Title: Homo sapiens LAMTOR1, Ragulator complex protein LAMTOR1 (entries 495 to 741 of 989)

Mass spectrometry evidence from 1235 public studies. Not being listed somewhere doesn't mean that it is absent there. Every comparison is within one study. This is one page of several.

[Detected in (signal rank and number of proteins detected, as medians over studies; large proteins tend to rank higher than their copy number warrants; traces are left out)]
* naive T cells  no. 2100 of 5400 (1 study)
* fibroblastic foci  no. 1500 of 2700 (1 study)
* trigeminal ganglion  no. 1400 of 2300 (1 study)
* ACHN cells  no. 1700 of 3400 (1 study)
* conventional CD4+ T cells  no. 1600 of 3000 (1 study)
* HPDE cells  no. 1500 of 2500 (1 study)
* Caki-1 cells  no. 1700 of 3400 (1 study)
* stratum corneum  no. 1700 of 3500 (1 study)
* kidney tubular epithelial cells  no. 2800 of 9200 (1 study)
* P12-ICHIKAWA cells  no. 1700 of 3300 (1 study)
* SF188 cells  no. 1500 of 2800 (1 study)
* A549 cells (Homo sapiens with Severe acute respiratory syndrome coronavirus 2)  no. 1900 of 4100 (4 studies, 1100 to 3600)
* HSMM-C3 cells  no. 1900 of 4100 (1 study)
* EOL-1 cells  no. 2300 of 5900 (1 study)
* SU-DIPGXIII cells  no. 1500 of 2600 (1 study)
* ML-2 cells  no. 2300 of 5800 (1 study)
* dental pulp stem cells  no. 2000 of 4400 (1 study)
* skin  no. 1800 of 3700 (7 studies, 640 to 2200)
* dermis  no. 1500 of 2500 (2 studies)
* breast cell lines  no. 1400 of 2300 (1 study)
* trophectoderm-like cells  no. 2800 of 8600 (1 study)
* HPB-ALL cells  no. 1700 of 3200 (1 study)
* HEL cells  no. 2200 of 5500 (1 study)
* right atrium  no. 2200 of 5200 (2 studies, 2100 to 2300)
* A549 cells (Homo sapiens with Influenza A virus)  no. 2500 of 7100 (4 studies, 1600 to 3100)
* adrenal medulla  no. 1500 of 2400 (1 study)
* QH cells  no. 1800 of 3500 (1 study)
* regulatory T cells  no. 1700 of 3100 (1 study)
* memory T cells  no. 2200 of 5500 (1 study)
* pericytes  no. 2400 of 6500 (1 study)
* skull bone marrow  no. 2000 of 4300 (1 study)
* Hs 766T cells  no. 1600 of 2700 (1 study)
* ECRF24 cells  no. 1700 of 3300 (1 study)
* Ramos cells  no. 2300 of 5500 (4 studies, 1700 to 2800)
* KARPAS-45 cells  no. 1800 of 3400 (1 study)
* GP2d cells  no. 2400 of 6200 (1 study)
* pancreatic tumor stroma  no. 1300 of 1900 (1 study)
* H9 embryonic stem cells  no. 2100 of 4600 (1 study)
* LN-229 cells  no. 1600 of 2900 (1 study)
* SW48 cells  no. 1800 of 3400 (1 study)
* temporal lobe  no. 1900 of 3800 (1 study)
* liver  no. 2100 of 4900 (15 studies, middle half 1900 to 2500)
* placenta barrier model  no. 2600 of 7000 (1 study)
* 3D bone model  no. 1800 of 3300 (1 study)
* oral squamous cell carcinoma  no. 2100 of 4600 (1 study)
* K029A cells  no. 2500 of 6600 (1 study)
* MDA-MB-415 cells  no. 2000 of 4000 (1 study)
* hippocampus  no. 2000 of 4100 (2 studies, 1800 to 2200)
* ME-1 cells  no. 2400 of 5800 (1 study)
* UM-UC-3 cells  no. 2200 of 5200 (1 study)
* MEL202 R625G-DEG cells  no. 2800 of 7900 (1 study)
* occipital artery  no. 2000 of 4200 (1 study)
* T-ALL cells  no. 2200 of 4800 (2 studies, 1200 to 3100)
* blood  no. 1800 of 3400 (1 study)
* iPS cells  no. 1800 of 3400 (5 studies, 1100 to 2400)
* triple-negative breast cancer cells  no. 1500 of 2300 (1 study)
* olfactory bulb  no. 1800 of 3300 (1 study)
* HEK293T cells (Homo sapiens with Severe acute respiratory syndrome coronavirus 2)  no. 2300 of 5200 (1 study)
* HUVEC-CS cells  no. 2400 of 5900 (1 study)
* ARPE-19 cells  no. 2600 of 6600 (2 studies, 1900 to 3300)
* MRC-5 cells (Homo sapiens with Simian adenovirus Y25 with Severe acute respiratory syndrome coronavirus 2)  no. 2400 of 5900 (1 study)
* endothelial cells  no. 2100 of 4300 (1 study)
* Calu-3 cells (Homo sapiens with Severe acute respiratory syndrome coronavirus 2)  no. 2800 of 7400 (4 studies, 2200 to 4300)
* SeAx cells  no. 1900 of 3500 (1 study)
* Caki-2 cells  no. 1800 of 3300 (1 study)
* NBL-S cells  no. 2000 of 3900 (1 study)
* LUHMES cells  no. 2200 of 4700 (2 studies, 1300 to 3100)
* cardiac organoids  no. 2300 of 5200 (2 studies, 2000 to 2700)
* NCI-H2030 cells  no. 2400 of 5600 (2 studies, 1900 to 3000)
* LPS141 cells  no. 2600 of 6600 (1 study)
* HPAC cells  no. 2500 of 6100 (1 study)
* Caco-2 cells (Homo sapiens with Severe acute respiratory syndrome coronavirus 2)  no. 2300 of 5100 (4 studies, 1600 to 2800)
* OV81.2 cells  no. 2800 of 7200 (1 study)
* ileum  no. 1900 of 3500 (1 study)
* HCC1937 cells  no. 2100 of 4100 (1 study)
* colon  no. 2100 of 4300 (6 studies, 1400 to 2500)
* imBMEP-A cells  no. 1900 of 3500 (1 study)
* A549 cells (Homo sapiens with Influenza B virus)  no. 2400 of 5300 (1 study)
* NLF cells  no. 2000 of 3600 (1 study)
* colon mucosa  no. 2000 of 3700 (4 studies, 1700 to 2300)
* ovarian carcinoma  no. 2200 of 4400 (1 study)
* hippocampal graft (Homo sapiens with Mus musculus)  no. 2900 of 7600 (1 study)
* neuroepithelial stem cells  no. 1900 of 3200 (1 study)
* CFPAC-1 cells  no. 1600 of 2300 (1 study)
* RPMI-8226 cells  no. 2600 of 6200 (2 studies, 2300 to 2900)
* induced regulatory T cells  no. 1900 of 3500 (1 study)
* tumor  no. 2600 of 6200 (1 study)
* urothelial tumor cells  no. 2000 of 3700 (1 study)
* white matter  no. 2400 of 5200 (2 studies, 1600 to 3200)
* muscle-tendon tissue  no. 1800 of 3000 (1 study)
* T47D cells  no. 2300 of 4800 (7 studies, 630 to 3700)
* DKFZ-BT40 cells  no. 2500 of 5600 (1 study)
* HFFF-TERT fibroblasts (Homo sapiens with human cytomegalovirus)  no. 2800 of 7300 (1 study)
* RPE1 cells  no. 2100 of 3800 (4 studies, 1600 to 2900)
* transplanted colon organoids  no. 2300 of 4700 (1 study)
* cerebellum  no. 2000 of 3700 (5 studies, 1400 to 2600)
* telencephalic organoids  no. 2600 of 5900 (1 study)
* 293T cells (Homo sapiens with Severe acute respiratory syndrome coronavirus 2)  no. 2900 of 7600 (1 study)
* T cells  no. 1900 of 3300 (4 studies, 1400 to 2100)
* UT-7 cells  no. 2600 of 5900 (1 study)
* differentiated neurons  no. 1900 of 3200 (1 study)
* HD-MB03 cells  no. 2200 of 4300 (2 studies, 1700 to 2700)
* Panc 10.05 cells  no. 2500 of 5500 (1 study)
* 1BR3-hTERT cells  no. 2900 of 7400 (1 study)
* pancreatic stroma  no. 2500 of 5300 (1 study)
* middle temporal gyrus  no. 1900 of 3200 (1 study)
* thymus  no. 1900 of 3100 (1 study)
* temporal artery  no. 2200 of 4200 (1 study)
* ABC-1 cells  no. 2000 of 3300 (1 study)
* epithelial cells  no. 1800 of 2900 (1 study)
* femoral artery  no. 2100 of 3600 (1 study)
* frontal lobe  no. 1900 of 3000 (1 study)
* prostate cancer organoids  no. 2900 of 7100 (1 study)
* iPSC-derived astrocytes (Homo sapiens with JC polyomavirus)  no. 3000 of 7600 (1 study)
* A673 cells  no. 2600 of 5900 (2 studies, 2000 to 3300)
* OKF6/TERT1 cells  no. 2200 of 4100 (1 study)
* NCI-H1975 cells  no. 2600 of 5500 (2 studies, 1700 to 3400)
* Ishikawa cells  no. 2200 of 3900 (1 study)
* activated CD4+ T cells  no. 2000 of 3400 (1 study)
* SGBS preadipocytes  no. 1800 of 2600 (1 study)
* pancreatic stellate cells  no. 2300 of 4200 (1 study)
* soleus muscle  no. 2400 of 4700 (2 studies, 1600 to 3100)
* C3A cells  no. 2000 of 3400 (1 study)
* Huh-7 Lunet cells  no. 1800 of 2700 (1 study)
* sensorimotor cortex  no. 2000 of 3200 (1 study)
* RD cells (Homo sapiens with Enterovirus A71)  no. 1800 of 2600 (1 study)
* valve interstitial cells  no. 3000 of 7600 (1 study)
* MCF7-TR cells  no. 2000 of 3100 (1 study)
* urinary bladder  no. 2400 of 4600 (1 study)
* vertebra  no. 2600 of 5700 (1 study)
* hepatocytes  no. 2200 of 3800 (6 studies, 1800 to 2800)
* HFFF-TERT fibroblasts  no. 2900 of 6900 (2 studies, 2600 to 3200)
* exocrine pancreas parenchyma  no. 2700 of 5900 (1 study)
* Huh7 cells (Homo sapiens with MERS coronavirus)  no. 2900 of 6900 (1 study)
* iPSC-derived endothelial cells  no. 2900 of 6700 (1 study)
* HFFF-TERT fibroblasts (Homo sapiens with Human betaherpesvirus 5)  no. 3000 of 7000 (2 studies, 2500 to 3500)
* SNU-423 cells  no. 2900 of 6600 (1 study)
* Hs 578T cells  no. 2700 of 5600 (2 studies, 2200 to 3200)
* KG-1 cells  no. 2800 of 6000 (1 study)
* hepatocyte spheroids  no. 2100 of 3200 (3 studies, 1800 to 2500)
* HFFF-TERT fibroblasts (Homo sapiens with Vaccinia virus)  no. 3000 of 6900 (2 studies, 2600 to 3500)
* urothelial cells (Homo sapiens with BK polyomavirus)  no. 3200 of 7500 (1 study)
* trophoblast stem cells  no. 2600 of 5200 (2 studies, 1800 to 3500)
* AC16 cells (Homo sapiens with Severe acute respiratory syndrome coronavirus 2)  no. 2400 of 4400 (1 study)
* DKFZ-BT66 cells  no. 2800 of 5700 (1 study)
* BT-549 cells  no. 2800 of 5900 (4 studies, 1900 to 4500)
* LS174T cells  no. 2600 of 4700 (2 studies, 1900 to 3300)
* MCF7 and T47D cells  no. 3200 of 7400 (1 study)
* urothelial tumoroids  no. 2300 of 3800 (1 study)
* DU145 cells  no. 2900 of 6200 (2 studies, 2100 to 3800)
* testis  no. 2800 of 5700 (1 study)
* A431 cells  no. 3400 of 7900 (3 studies, 1400 to 3700)
* colon submucosa/wall  no. 2100 of 3000 (1 study)
* cultured cancer cells  no. 3400 of 8300 (1 study)
* urothelial cells  no. 3300 of 7500 (1 study)
* iPSC-derived neuronal cells  no. 3300 of 7600 (1 study)
* RS4;11 cells  no. 2900 of 5800 (1 study)
* pancreatic cancer cell lines  no. 2300 of 3500 (1 study)
* olfactory mucosa  no. 2200 of 3300 (1 study)
* Hep3B2.1-7 cells  no. 3100 of 6600 (1 study)
* A549 cells (Homo sapiens with Human adenovirus C serotype 5)  no. 2900 of 5600 (1 study)
* patient-derived tumoroids  no. 3100 of 6600 (1 study)
* pelvis  no. 2800 of 5400 (1 study)
* cancer-associated fibroblasts  no. 3200 of 6700 (2 studies, 2000 to 4300)
* low-density neutrophils  no. 2200 of 3200 (1 study)
* SK-MEL-147 cells  no. 3500 of 8000 (1 study)
* honeycomb cyst airway  no. 2300 of 3500 (1 study)
* liver sinusoidal endothelial cells  no. 3200 of 6800 (1 study)
* prefrontal cortex  no. 3600 of 8500 (1 study)
* U937 cells  no. 2700 of 4900 (5 studies, 920 to 3600)
* BLM cells  no. 3500 of 7700 (1 study)
* DAOY cells  no. 3100 of 5900 (2 studies, 1500 to 4600)
* induced neurons  no. 3200 of 6400 (5 studies, 1500 to 3400)
* A-498 cells  no. 2900 of 5300 (2 studies, 1700 to 4100)
* primary hepatocytes  no. 2900 of 5400 (2 studies, 2300 to 3500)
* renal proximal tubular epithelial cells  no. 3500 of 7500 (1 study)
* HFF cells infected with parasites (Toxoplasma gondii with Homo sapiens)  no. 2500 of 4000 (1 study)
* OVCAR-8 cells  no. 3200 of 6300 (2 studies, 2700 to 3700)
* A431/CCKBR cells  no. 2400 of 3500 (1 study)
* iPSC-derived neural cells  no. 3700 of 8300 (1 study)
* MOLT-4 cells  no. 3000 of 5600 (2 studies, 2800 to 3200)
* pancreatic duct-like organoids  no. 2900 of 5200 (2 studies, 1800 to 4000)
* T2 cells  no. 2800 of 4700 (1 study)
* craniopharyngioma  no. 2400 of 3600 (1 study)
* BT-20 cells  no. 3200 of 6000 (2 studies, 1300 to 5000)
* dermal lymphatic endothelial cells  no. 2800 of 4600 (1 study)
* WaGa cells (Homo sapiens with Merkel cell polyomavirus)  no. 2600 of 4200 (1 study)
* renal proximal tubular epithelial cells (Homo sapiens with BK polyomavirus)  no. 3500 of 7500 (1 study)
* hTERT RPE-1 cells  no. 3600 of 7800 (2 studies, 2900 to 4300)
* cerebral cortex  no. 3100 of 5500 (4 studies, 2300 to 3900)
* U1 cells (Homo sapiens with Human immunodeficiency virus 1)  no. 3400 of 6400 (1 study)
* HepAD38 cells  no. 2800 of 4400 (1 study)
* HK-2 cells (Homo sapiens with Severe acute respiratory syndrome coronavirus 2)  no. 2800 of 4300 (1 study)
* OE33 cells  no. 2600 of 3700 (1 study)
* lymphoma cell lines  no. 4000 of 9100 (1 study)
* OCI-Ly1 cells  no. 3800 of 7900 (1 study)
* intermediate monocytes  no. 2800 of 4100 (1 study)
* HaCaT cells (Homo sapiens with Human alphaherpesvirus 1)  no. 3400 of 5800 (1 study)
* 143B cells  no. 3000 of 4500 (1 study)
* brain organoids (Homo sapiens with Oropouche virus)  no. 3300 of 5200 (1 study)
* cervical squamous cell carcinoma cells  no. 3600 of 6300 (1 study)
* KM12C cells  no. 3800 of 6800 (1 study)
* embryoid bodies  no. 3200 of 4700 (1 study)
* KM12L4a cells  no. 3500 of 5600 (1 study)
* NALM-6 cells  no. 4300 of 8100 (1 study)
* sperm  no. 3800 of 6300 (2 studies, 2700 to 4900)
* luminal progenitor cells  no. 3700 of 5800 (1 study)
* skull  no. 3500 of 5100 (1 study)
* mammary xenograft tumor (Homo sapiens with Mus musculus)  no. 4500 of 8100 (1 study)
* choroid plexus organoids  no. 4000 of 6300 (1 study)
* HFFF2 cells  no. 4100 of 6700 (1 study)
* U251 cells  no. 3700 of 5400 (3 studies, 1400 to 4200)
* HCCLM3 cells  no. 3900 of 5800 (1 study)
* WM239A cells  no. 4300 of 7200 (1 study)
* LNCaP AI cells  no. 4200 of 6700 (1 study)
* GSC456 glioblastoma stem cells  no. 4400 of 7000 (1 study)
* HFFF2 cells (Homo sapiens with Human betaherpesvirus 5)  no. 4400 of 6800 (1 study)
* thoracic aorta  no. 4500 of 6800 (1 study)
* A549-hACE2 cells  no. 4600 of 6700 (1 study)
* fibroblasts (Homo sapiens with Human betaherpesvirus 5)  no. 4700 of 6900 (1 study)
* A549-hACE2 cells (Homo sapiens with Severe acute respiratory syndrome coronavirus 2)  no. 4600 of 6700 (1 study)
* NCI-H1568 cells  no. 4800 of 7200 (1 study)
* LM2 cells  no. 5100 of 7400 (1 study)
* MAST109 cells  no. 5600 of 8700 (1 study)
* Mast97 cells  no. 5600 of 8700 (1 study)
* KCNR cells  no. 5700 of 8700 (1 study)

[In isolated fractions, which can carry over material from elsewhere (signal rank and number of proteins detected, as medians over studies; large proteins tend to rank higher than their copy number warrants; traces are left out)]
* Jurkat cells, SMA-resistant membranes  no. 11 of 1500 (1 study)
* HEK293T cells, lysosomes  no. 21 of 2700 (1 study)
* KG-1a cells, SMA-resistant membranes  no. 22 of 2700 (1 study)
* NB-EBC1 cells, plasma membrane  no. 38 of 5000 (1 study)
* NLF cells, plasma membrane  no. 37 of 4300 (1 study)
* SK-N-AS cells, plasma membrane  no. 43 of 4400 (1 study)
* NGP cells, plasma membrane  no. 51 of 5500 (1 study)
* lung adenocarcinoma cell lines, membranes  no. 35 of 2200 (1 study)
* SH-SY5Y cells, plasma membrane  no. 59 of 4600 (1 study)
* Kelly cells, plasma membrane  no. 53 of 3400 (1 study)
* A549 cells, late endosomes (Homo sapiens with Influenza A virus)  no. 81 of 7200 (1 study)
* HL-60 cells, SMA-resistant membranes  no. 38 of 1400 (1 study)
* SK-N-BE(2)-C cells, plasma membrane  no. 76 of 4900 (1 study)
* K562 cells, SMA-resistant membranes  no. 29 of 710 (1 study)
* NBL-S cells, plasma membrane  no. 95 of 4800 (1 study)
* NALM-6 cells, SMA-resistant membranes  no. 40 of 580 (1 study)
* IMR-5 cells, plasma membrane  no. 120 of 4500 (1 study)
* ARPE-19 cells, late endosomes  no. 110 of 2400 (1 study)
* neuroblastoma xenograft, plasma membrane  no. 200 of 4300 (1 study)
* MRC-5 cells, membranes  no. 170 of 2800 (1 study)
* rhabdomyosarcoma cells, membranes  no. 220 of 4500 (1 study)